Title: Ctsa (Carboxypeptidase), Rattus norvegicus [Q6AYS3]

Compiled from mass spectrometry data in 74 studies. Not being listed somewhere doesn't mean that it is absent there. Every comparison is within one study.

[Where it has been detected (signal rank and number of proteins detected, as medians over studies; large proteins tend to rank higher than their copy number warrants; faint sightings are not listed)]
* kidney — no. 120 of 6200 (4 studies, 40 to 290)
* bone marrow mesenchymal stromal cells — no. 180 of 7300 (1 study)
* urine — no. 140 of 1900 (1 study)
* cardiomyocyte-neuron co-culture — no. 280 of 2500 (1 study)
* atrial cardiomyocytes — no. 400 of 4400 (1 study)
* cerebrospinal fluid — no. 170 of 730 (2 studies, 59 to 280)
* PC12 cells — no. 460 of 3700 (2 studies, 310 to 610)
* kidney tubules — no. 590 of 5900 (1 study)
* intestinal fluid — no. 190 of 480 (1 study)
* Sertoli cells — no. 590 of 4400 (1 study)
* cultured neuronal cells — no. 750 of 6300 (1 study)
* saliva — no. 190 of 360 (1 study)
* submandibular gland — no. 690 of 4700 (1 study)
* INS-1E cells — no. 840 of 6300 (2 studies, 560 to 1100)
* liver — no. 640 of 3600 (8 studies, middle half 490 to 810)
* RCS cells — no. 640 of 3400 (1 study)
* bronchoalveolar lavage fluid — no. 380 of 1100 (1 study)
* glomerulus — no. 930 of 6200 (1 study)
* NR8383 cells — no. 940 of 6000 (1 study)
* thymus — no. 810 of 3800 (1 study)
* lung — no. 1300 of 7600 (2 studies, 1300 to 1400)
* cardiomyocytes — no. 990 of 4000 (3 studies, 490 to 1100)
* colon — no. 750 of 1800 (1 study)
* astrocytes — no. 1100 of 3700 (1 study)
* primary hepatocytes — no. 910 of 2200 (1 study)
* R28 cells — no. 1300 of 4200 (1 study)
* cardiac fibroblasts — no. 1100 of 2800 (1 study)
* testis — no. 1400 of 4400 (2 studies, 330 to 2500)
* neurointermediate lobe of pituitary — no. 1800 of 7400 (2 studies, 1600 to 2000)
* INS-1 cells — no. 1500 of 5000 (1 study)
* left atrium — no. 1600 of 5600 (1 study)
* ovary — no. 1100 of 2400 (1 study)
* right atrium — no. 1700 of 5700 (1 study)
* primitive heart tube — no. 2000 of 7100 (1 study)
* heart primordium — no. 2300 of 7200 (1 study)
* heart left ventricle — no. 1500 of 3300 (3 studies, 1500 to 1900)
* right ventricle — no. 2000 of 5300 (1 study)
* skeletal muscle — no. 1700 of 3400 (1 study)
* left ventricle — no. 2100 of 5400 (1 study)
* visual cortex — no. 1300 of 1900 (1 study)
* heart — no. 2300 of 5500 (4 studies, 1800 to 3100)
* medial amygdala — no. 2100 of 4500 (1 study)
* trigeminal ganglion — no. 2200 of 4800 (1 study)
* frontal cortex — no. 2400 of 5800 (2 studies, 1400 to 3400)
* hippocampus — no. 2700 of 6800 (4 studies, 2300 to 2900)
* oligodendrocyte precursor cells — no. 2000 of 3400 (1 study)
* cortical neurons — no. 2500 of 4700 (1 study)
* spermatids — no. 2700 of 4200 (1 study)
* spermatocytes — no. 2800 of 4300 (1 study)
* cerebellum molecular layer — no. 3200 of 5100 (1 study)
* cerebellar white matter — no. 3200 of 4900 (1 study)
* spinal cord — no. 4100 of 6700 (2 studies, 3100 to 5000)
* nucleus accumbens — no. 4000 of 5900 (2 studies, 3100 to 4800)

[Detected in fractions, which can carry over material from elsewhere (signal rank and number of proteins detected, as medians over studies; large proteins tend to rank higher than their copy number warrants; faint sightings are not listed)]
* outer renal cortex, depleted of abundant proteins — no. 70 of 1500 (1 study)
* juxtamedullary renal cortex, depleted of abundant proteins — no. 84 of 1500 (1 study)
* INS-1E cells, membranes — no. 260 of 9300 (1 study)
* cultured neuronal cells, culture medium — no. 210 of 2900 (1 study)
* INS-1E cells, nucleus — no. 480 of 9300 (1 study)
* cardiomyocytes, membranes and myofilaments — no. 290 of 1500 (1 study)
* liver, microsomes — no. 750 of 5400 (1 study)
* L6 myoblasts, membranes — no. 1900 of 6200 (1 study)

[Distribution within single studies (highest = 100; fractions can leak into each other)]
* kidney 100, lung 11, skeletal muscle 8, testis 5
* kidney 100, liver 26, testis 10, brain 9
* fractions of INS-1E cells: membranes 100, nucleus 91, whole 42, cytoplasm 3

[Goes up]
* 1 day of differentiation vs undifferentiated myoblasts, in membrane-enriched fraction of rat L6 myoblast cell line differentiated into myotubes: 1.3-fold (n=3)
* 3 days of differentiation vs undifferentiated myoblasts, in membrane-enriched fraction of rat L6 myoblast cell line differentiated into myotubes: 2.4-fold (n=3)
* 7-day myotubes vs undifferentiated myoblasts, in membrane-enriched fraction of rat L6 myoblast cell line differentiated into myotubes: 1.8-fold (n=3)

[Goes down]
* angiotumoroid (tumor cells plus microvascular fragments) vs microvascular fragment spheroid, in angiotumoroids of primary rat breast tumor cells co-cultured with adipose-derived microvascular fragments in low-attachment culture vs spheroids of rat adipose-derived microvascular fragments grown in low-attachment culture: 1.9-fold (n=4)
* bile acid diet (1% w/w, 10 days) vs control diet, in colonic epithelial cells isolated from male Wistar Munich rats: 1.4-fold (n=5)

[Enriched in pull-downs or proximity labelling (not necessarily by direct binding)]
* AKAP2 immunoprecipitation vs control IgG, in anti-AKAP2 immunoprecipitations from primary rat cardiac fibroblasts: 9.1-fold (n=3)
* UV crosslinking vs no UV, after pacSph labelling, in streptavidin pull-downs of pacSph-labelled sphingolipid-protein complexes from Sgpl1-knockout rat Ins1E cells: 19-fold (n=4, technical repeats)

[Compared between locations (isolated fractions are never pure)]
* brain vs liver, in Rattus norvegicus: 2.5-fold lower (n=3)
* defect callus with scaffold vs contralateral bone, non-diabetic rats, 21 days, in femoral bone tissue of rats: 1.5-fold higher (n=4)
* cytoplasm vs total lysate, in Rattus norvegicus INS-1E cells: 15-fold lower (n=3)
* membrane fraction vs total lysate, in Rattus norvegicus INS-1E cells: 1.9-fold higher (n=3)
* nucleus vs total lysate, in Rattus norvegicus INS-1E cells: 2-fold higher (n=3)
* kidney vs liver, in Rattus norvegicus: 4.4-fold higher (n=3)
* tubules vs glomeruli, after ex vivo perifusion, in Rattus norvegicus: 2.7-fold higher (n=3)
* left atrium vs left ventricle, in heart tissue of rats: 1.6-fold higher (n=3)
* lung vs kidney, in Rattus norvegicus: 9.4-fold lower (n=4)
* leg muscle vs kidney, in Rattus norvegicus: 12-fold lower (n=4)
* testis vs kidney, in Rattus norvegicus: 19-fold lower (n=4)